Large ribosomal subunit protein P1 (RPLP1) in Homo sapiens (entries 1 to 243 of 975)

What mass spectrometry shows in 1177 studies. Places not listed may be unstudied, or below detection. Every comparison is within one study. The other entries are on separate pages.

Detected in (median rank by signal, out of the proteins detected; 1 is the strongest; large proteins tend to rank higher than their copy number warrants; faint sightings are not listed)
  HEK293 Flp-In cells; no. 9 of 8400 (1 study)
  IMR-90 cells; no. 14 of 7500 (1 study)
  Huh7 cells (Homo sapiens with Dengue virus); no. 7 of 1800 (1 study)
  Flp-In 293 cells; no. 20 of 7700 (1 study)
  adipose-derived stem cells; no. 13 of 3100 (1 study)
  Huh7 cells (Homo sapiens with Zika virus); no. 10 of 1800 (1 study)
  Huh7 cells (Homo sapiens with Poliovirus); no. 10 of 1800 (1 study)
  H460 cells; no. 16 of 3000 (1 study)
  Huh7 xenograft tumor (Homo sapiens with Mus musculus); no. 21 of 4400 (1 study)
  colon cancer cells; no. 33 of 6100 (1 study)
  circulating osteoprogenitor cells; no. 23 of 2900 (1 study)
  endothelial colony forming cells; no. 42 of 8300 (1 study)
  SCC-25 cells; no. 30 of 3300 (1 study)
  amniotic fluid cells; no. 29 of 2700 (1 study)
  SCaBER cells; no. 42 of 5400 (1 study)
  jejunal enteroids; no. 48 of 6700 (1 study)
  skin organoid epidermis; no. 50 of 7100 (1 study)
  H1975 cells; no. 33 of 3000 (1 study)
  SK-N-BE(2)-C cells; no. 45 of 4700 (1 study)
  HSC-6 cells; no. 40 of 3200 (1 study)
  Huh-7 Lunet cells; no. 41 of 2700 (1 study)
  bone marrow mesenchymal progenitor cells; no. 51 of 3500 (1 study)
  NCI-H2030 cells; no. 62 of 5000 (1 study)
  mobilized peripheral blood CD34+ cells; no. 82 of 8300 (1 study)
  hTERT RPE-1 cells; no. 81 of 7100 (3 studies, 31 to 1500)
  jejunal mucosa; no. 77 of 6400 (1 study)
  NCI-H660 cells; no. 96 of 9500 (1 study)
  SK-MEL-239 cells; no. 68 of 4700 (1 study)
  myotubes; no. 64 of 3700 (2 studies, 41 to 87)
  IMR-32 cells; no. 61 of 3200 (1 study)
  leukemic stem/progenitor cells; no. 96 of 7800 (1 study)
  SU-DIPGXIII cells; no. 56 of 2600 (1 study)
  H4 cells; no. 80 of 5100 (1 study)
  HEK293T cells (Homo sapiens with Severe acute respiratory syndrome coronavirus 2); no. 82 of 5200 (1 study)
  SW1463 cells; no. 110 of 8600 (1 study)
  OMM2.5 cells; no. 70 of 3400 (1 study)
  CD34+ bone marrow cells; no. 84 of 4100 (1 study)
  HUVEC-CS cells; no. 100 of 5900 (1 study)
  HEK293A cells; no. 90 of 4400 (1 study)
  Ewing sarcoma cells; no. 120 of 7300 (1 study)
  BeWo b30 cells; no. 87 of 4000 (1 study)
  OPM-2 cells; no. 120 of 8100 (1 study)
  LP-1 cells; no. 120 of 8100 (1 study)
  H1944 cells; no. 75 of 2700 (1 study)
  aortic smooth muscle cells; no. 110 of 5300 (1 study)
  diffuse intrinsic pontine glioma cells; no. 86 of 3300 (1 study)
  SW1990 cells; no. 120 of 7000 (1 study)
  MNT-1 cells; no. 120 of 5800 (2 studies, 73 to 160)
  peripheral blood leukemia cells; no. 110 of 5600 (3 studies, 110 to 290)
  U-87 MG cells; no. 130 of 7400 (3 studies, 82 to 1700)
  peripheral blood AML blasts; no. 120 of 5500 (1 study)
  C3A cells; no. 94 of 3400 (1 study)
  VL-17A cells; no. 130 of 6100 (1 study)
  jejunal enterocytes; no. 130 of 6200 (1 study)
  HAP1 cells; no. 140 of 7100 (8 studies, middle half 68 to 430)
  intestinal epithelial cell monolayers; no. 120 of 5500 (1 study)
  Panc 10.05 cells; no. 130 of 5500 (1 study)
  ChiPS4 cells; no. 110 of 3900 (1 study)
  lung microvascular endothelial cells; no. 120 of 4600 (1 study)
  BT40 cells; no. 120 of 4600 (1 study)
  A549-ACE2 cells; no. 140 of 5400 (2 studies, 120 to 160)
  epidermis of skin equivalent; no. 120 of 3700 (1 study)
  SNU-475 cells; no. 61 of 1000 (1 study)
  MelJuSo cells; no. 140 of 5000 (2 studies, 22 to 260)
  lung endothelial cells; no. 190 of 8500 (1 study)
  coronary artery endothelial cells; no. 130 of 3900 (4 studies, 50 to 1300)
  A549-ACE2 cells (Homo sapiens with Severe acute respiratory syndrome-related coronavirus); no. 160 of 5700 (1 study)
  bone marrow mesenchymal stromal cells; no. 140 of 4800 (2 studies, 60 to 230)
  H226 cells; no. 120 of 3100 (1 study)
  esophageal epithelium; no. 110 of 2500 (1 study)
  brain endothelial cells; no. 200 of 8500 (1 study)
  NT2 cells; no. 170 of 6100 (2 studies, 29 to 310)
  Caki-1 cells; no. 100 of 2200 (3 studies, 44 to 570)
  alveolar type 2 epithelial cells; no. 110 of 2600 (1 study)
  CuFi-5 cells; no. 140 of 3700 (1 study)
  iPSC-derived neural stem cells; no. 89 of 1500 (1 study)
  PSN1 cells; no. 220 of 8900 (1 study)
  MDA-MB-436 cells; no. 94 of 1600 (1 study)
  exocrine pancreas; no. 180 of 5800 (2 studies, 160 to 190)
  triple-negative breast cancer cells; no. 110 of 2300 (1 study)
  pancreatic islets; no. 170 of 5200 (2 studies, 140 to 200)
  A2780 cells; no. 180 of 6100 (4 studies, 65 to 440)
  H292 cells; no. 97 of 1700 (1 study)
  HGEK-16 gingival keratinocytes; no. 130 of 3100 (1 study)
  lymphoma cell lines; no. 230 of 9100 (1 study)
  WPMY-1 cells; no. 130 of 3100 (1 study)
  HGEK-16 gingival keratinocytes (Homo sapiens with Aggregatibacter aphrophilus); no. 140 of 3300 (1 study)
  liver endothelial cells; no. 220 of 8400 (1 study)
  dental pulp stem cells; no. 160 of 4400 (1 study)
  RPMI-8226 cells; no. 170 of 4900 (3 studies, 65 to 1700)
  LM3 cells; no. 180 of 5300 (1 study)
  air-liquid interface bronchial epithelial cultures (Homo sapiens with Rhinovirus C); no. 110 of 1900 (1 study)
  OV81.2 cells; no. 220 of 7200 (1 study)
  A549-ACE2 cells (Homo sapiens with Severe acute respiratory syndrome coronavirus 2); no. 190 of 5400 (2 studies, 150 to 230)
  cardiac endothelial cells; no. 240 of 8400 (1 study)
  blastocyst; no. 200 of 5800 (1 study)
  SK-BR-3 cells; no. 200 of 5600 (3 studies, 34 to 690)
  enteroids; no. 210 of 6300 (1 study)
  endometrium; no. 170 of 4000 (1 study)
  patient-derived glioblastoma cells; no. 170 of 4100 (1 study)
  menstrual blood-derived mesenchymal stem cells; no. 97 of 1300 (1 study)
  HepG2 cells; no. 210 of 6000 (18 studies, middle half 160 to 800)
  SQ20B cells; no. 160 of 3200 (1 study)
  SK-HEP-1 cells; no. 170 of 3600 (1 study)
  Hep3B2.1-7 cells; no. 230 of 6600 (1 study)
  H9 embryonic stem cells; no. 190 of 4600 (1 study)
  iPSC-derived neural stem cells (Homo sapiens with Zika virus); no. 110 of 1500 (1 study)
  HepaRG cells; no. 140 of 2200 (3 studies, 110 to 270)
  HT-29 cells; no. 240 of 6400 (4 studies, 140 to 890)
  kidney endothelial cells; no. 270 of 8500 (1 study)
  SaOS-2 cells; no. 220 of 5400 (2 studies, 8 to 430)
  OVCAR-8 cells; no. 230 of 6000 (3 studies, 20 to 1300)
  MIA PaCa-2 cells; no. 220 of 5200 (10 studies, middle half 82 to 650)
  MCF10A cells; no. 200 of 4400 (8 studies, middle half 170 to 300)
  organotypic epidermis; no. 250 of 6700 (1 study)
  testicular peritubular cells; no. 160 of 2600 (2 studies, 150 to 160)
  iPSC-derived neural stem cells (Homo sapiens with Dengue virus); no. 120 of 1500 (1 study)
  cholangiocytes; no. 270 of 7500 (1 study)
  NIH:OVCAR-3 cells; no. 220 of 4900 (1 study)
  H4 neuroglioma cells; no. 180 of 3500 (1 study)
  urinary bladder; no. 210 of 4600 (1 study)
  synovial fibroblasts; no. 200 of 4100 (2 studies, 68 to 340)
  medulloblastoma; no. 270 of 7200 (1 study)
  OCI-AML5 cells; no. 250 of 5900 (1 study)
  H1299 cells; no. 280 of 7300 (3 studies, 140 to 2600)
  induced pluripotent stem cells; no. 250 of 6000 (16 studies, middle half 140 to 590)
  HGEK-16 gingival keratinocytes (Homo sapiens with Aggregatibacter aphrophilus with Aggregatibacter actinomycetemcomitans); no. 190 of 3300 (1 study)
  451Lu cells; no. 200 of 4000 (1 study)
  MKL-1 cells (Homo sapiens with Merkel cell polyomavirus); no. 200 of 3900 (1 study)
  teratoma; no. 190 of 3400 (1 study)
  OVCAR-3 cells; no. 280 of 7300 (3 studies, 33 to 320)
  BEAS-2B cells; no. 140 of 1700 (2 studies, 58 to 220)
  monocyte-derived macrophages; no. 250 of 5700 (7 studies, 82 to 910)
  SIG-M5 cells; no. 260 of 5800 (1 study)
  pancreatic cancer cell lines; no. 200 of 3500 (1 study)
  LUHMES cells; no. 230 of 4700 (2 studies, 21 to 450)
  Huh7 cells; no. 290 of 7300 (10 studies, middle half 150 to 1100)
  gingiva; no. 130 of 1400 (1 study)
  HEK293T cells; no. 240 of 4900 (43 studies, middle half 92 to 510)
  MV4-11 cells; no. 280 of 6300 (6 studies, 41 to 820)
  KGN cells; no. 220 of 3800 (2 studies, 56 to 380)
  PEO1 cells; no. 280 of 6300 (1 study)
  blood outgrowth endothelial cells; no. 330 of 8300 (1 study)
  A431/CCKBR cells; no. 210 of 3500 (1 study)
  JSQ-3 cells; no. 210 of 3300 (1 study)
  OCI-AML2 cells; no. 260 of 5200 (2 studies, 260 to 270)
  SK-N-SH cells (Homo sapiens with Japanese encephalitis virus); no. 220 of 3200 (1 study)
  NT2-D1 cells; no. 280 of 4800 (1 study)
  Jurkat cells; no. 280 of 5000 (14 studies, middle half 180 to 500)
  HEK293 cells; no. 270 of 4400 (38 studies, middle half 81 to 580)
  high-grade glioma; no. 240 of 3500 (2 studies, 140 to 330)
  PC-3 cells; no. 320 of 6400 (9 studies, middle half 88 to 1300)
  bone marrow; no. 180 of 1900 (1 study)
  SK-N-SH cells (Homo sapiens with West Nile virus); no. 230 of 3200 (1 study)
  tumor-associated macrophages; no. 280 of 4700 (2 studies, 190 to 360)
  A375 cells; no. 290 of 5000 (12 studies, middle half 150 to 970)
  MUTZ-3 cells; no. 260 of 4200 (1 study)
  lentoid bodies; no. 380 of 8700 (1 study)
  LN-18 cells; no. 200 of 2300 (1 study)
  RPE1 cells; no. 230 of 3000 (5 studies, 18 to 2000)
  colon; no. 270 of 4300 (4 studies, 150 to 1100)
  WaGa cells (Homo sapiens with Merkel cell polyomavirus); no. 270 of 4200 (1 study)
  SK-N-BE(2) cells; no. 340 of 6600 (2 studies, 160 to 520)
  monocytes; no. 230 of 3000 (3 studies, 150 to 1300)
  tumor interstitial fluid; no. 200 of 2200 (1 study)
  germinal vesicle oocytes; no. 330 of 6000 (1 study)
  PeTa cells; no. 260 of 3700 (1 study)
  pancreatic stellate cells; no. 220 of 2600 (2 studies, 170 to 270)
  B-ALL cells; no. 180 of 1800 (1 study)
  anus; no. 220 of 2600 (1 study)
  T47D cells; no. 260 of 3600 (7 studies, 65 to 3100)
  ES-2 cells; no. 300 of 4800 (1 study)
  KYSE-270 cells; no. 400 of 8300 (1 study)
  OV231 cells; no. 380 of 7200 (1 study)
  NB4 cells; no. 320 of 4900 (2 studies, 200 to 430)
  U251 cells; no. 330 of 5400 (3 studies, 180 to 1300)
  adrenal medulla; no. 220 of 2400 (1 study)
  neural progenitor cells; no. 210 of 2200 (5 studies, 140 to 790)
  cardiac fibroblasts; no. 290 of 3900 (1 study)
  HUVEC; no. 400 of 7500 (4 studies, 200 to 610)
  gastric cancer cell lines; no. 400 of 7500 (1 study)
  SK-N-SH cells; no. 270 of 3300 (1 study)
  HGEK-16 gingival keratinocytes (Homo sapiens with Aggregatibacter actinomycetemcomitans); no. 270 of 3300 (1 study)
  SK-OV-3 cells; no. 260 of 2900 (5 studies, 200 to 1600)
  hTERT-BJ-5ta fibroblasts; no. 230 of 2300 (1 study)
  HPAC cells; no. 240 of 2400 (3 studies, 85 to 340)
  A549 cells (Homo sapiens with Influenza B virus); no. 350 of 5300 (1 study)
  iPSC-derived endothelial cells; no. 400 of 6700 (1 study)
  neural stem cell spheroids; no. 250 of 2600 (1 study)
  A1847 cells; no. 330 of 4400 (1 study)
  OCI-AML3 cells; no. 320 of 4300 (3 studies, 120 to 1000)
  IGROV1 cells; no. 360 of 5200 (1 study)
  lung adenocarcinoma cells; no. 370 of 5600 (3 studies, 100 to 640)
  colorectal tumor; no. 360 of 5100 (4 studies, 130 to 1300)
  C1R cells; no. 240 of 2200 (1 study)
  COR-L24 cells; no. 460 of 8500 (1 study)
  granulosa cells; no. 300 of 3400 (3 studies, 65 to 330)
  activated CD4+ T cells; no. 300 of 3400 (1 study)
  AGS cells; no. 370 of 5300 (3 studies, 87 to 380)
  amnion; no. 230 of 2100 (1 study)
  brown adipocytes; no. 280 of 3100 (1 study)
  MOLM-13 cells; no. 400 of 5800 (3 studies, 16 to 790)
  MRC-5 cells; no. 310 of 3500 (3 studies, 83 to 1300)
  THP-1 cells (Homo sapiens with Semliki Forest virus); no. 370 of 4900 (1 study)
  AC16 cells; no. 430 of 6500 (2 studies, 270 to 590)
  786-O cells; no. 230 of 1900 (2 studies, 96 to 370)
  dermal fibroblasts; no. 380 of 5000 (5 studies, 130 to 610)
  cultured cancer cells; no. 490 of 8300 (1 study)
  2102Ep cells; no. 300 of 3200 (1 study)
  HCT116 cells; no. 370 of 4700 (32 studies, middle half 130 to 780)
  brainstem organoids; no. 300 of 3000 (1 study)
  induced regulatory T cells; no. 320 of 3500 (1 study)
  SNU-387 cells; no. 430 of 6300 (2 studies, 120 to 750)
  KG-1a cells; no. 420 of 6000 (1 study)
  memory T cells; no. 410 of 5500 (1 study)
  DLD-1 cells; no. 340 of 3800 (9 studies, middle half 240 to 940)
  BE(2)-C cells; no. 410 of 5400 (2 studies, 160 to 660)
  OVSAHO cells; no. 390 of 5000 (1 study)
  HaCaT cells; no. 270 of 2300 (8 studies, middle half 190 to 670)
  keratinocytes; no. 360 of 4100 (4 studies, 120 to 1900)
  iPS cells; no. 350 of 3800 (4 studies, 310 to 430)
  Caco-2 cells; no. 380 of 4500 (7 studies, 170 to 2100)
  neural stem cells; no. 520 of 8400 (2 studies, 280 to 760)
  BJ-5ta cells; no. 460 of 6400 (1 study)
  SNU-423 cells; no. 460 of 6600 (1 study)
  appendix; no. 260 of 2000 (1 study)
  epiretinal membrane; no. 200 of 1200 (1 study)
  lymph node; no. 260 of 2000 (1 study)
  paraganglioma; no. 340 of 3500 (1 study)
  Kasumi-1 cells; no. 420 of 5200 (2 studies, 210 to 620)
  A549 cells (Homo sapiens with Influenza A virus); no. 500 of 7300 (2 studies, 470 to 520)
  amygdala; no. 240 of 1700 (1 study)
  293T cells; no. 430 of 5400 (2 studies, 230 to 640)
  SH-SY5Y cells; no. 490 of 6800 (14 studies, middle half 190 to 1400)
  bronchial epithelial cells (Homo sapiens with Severe acute respiratory syndrome coronavirus 2); no. 430 of 5400 (1 study)
  Panc-1 cells; no. 430 of 5300 (9 studies, middle half 170 to 470)
  ovarian tumor; no. 510 of 7300 (3 studies, 150 to 630)
  MD55A3 cells; no. 520 of 7700 (1 study)
  HL-60 cells; no. 410 of 4600 (6 studies, 32 to 1400)
  MCF-7 cells; no. 390 of 4200 (27 studies, middle half 170 to 1100)
  placenta; no. 270 of 2000 (2 studies, 260 to 280)
  RD cells; no. 530 of 7700 (2 studies, 260 to 800)
  NCI-H1650 cells; no. 350 of 3300 (1 study)